BET1, Bet1 golgi vesicular membrane trafficking protein in Bos taurus [A0A3Q1MJE3]

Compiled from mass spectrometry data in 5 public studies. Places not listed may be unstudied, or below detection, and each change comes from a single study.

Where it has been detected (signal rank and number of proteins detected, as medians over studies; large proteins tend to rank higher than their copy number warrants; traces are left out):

- 8-12 cell embryo [rank 740 of 1600 (1 study)]
- embryo [rank 920 of 1700 (1 study)]
- 4-6 cell embryo [rank 1000 of 1600 (1 study)]
- testis [rank 2500 of 4400 (1 study)]
- granulosa cells [rank 2800 of 4100 (1 study)]

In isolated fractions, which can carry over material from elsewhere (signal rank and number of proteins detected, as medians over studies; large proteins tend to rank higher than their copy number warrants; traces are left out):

- rod outer segments, membranes [rank 470 of 2900 (1 study)]